Pseudomonas aeruginosa PA3762 (NGG1p interacting factor NIF3)

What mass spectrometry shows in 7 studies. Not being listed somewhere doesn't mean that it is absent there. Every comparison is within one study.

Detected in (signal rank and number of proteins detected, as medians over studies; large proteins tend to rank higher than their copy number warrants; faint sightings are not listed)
* cultured cells | no. 1700 of 2800 (7 studies, 830 to 2600)

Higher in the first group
* carbenicillin (4 h) vs untreated 4 h control, in Pseudomonas aeruginosa clinical isolate LESB58 grown in cation-adjusted Mueller-Hinton broth: 2.5x (n=4)

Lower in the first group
* oxaborole-resistant mutant 10 vs wild type, in Pseudomonas aeruginosa cultured in LB medium to early stationary phase: 1.7x (n=4)
* oxaborole-resistant mutant 11 vs wild type, in Pseudomonas aeruginosa cultured in LB medium to early stationary phase: 2.1x (n=4)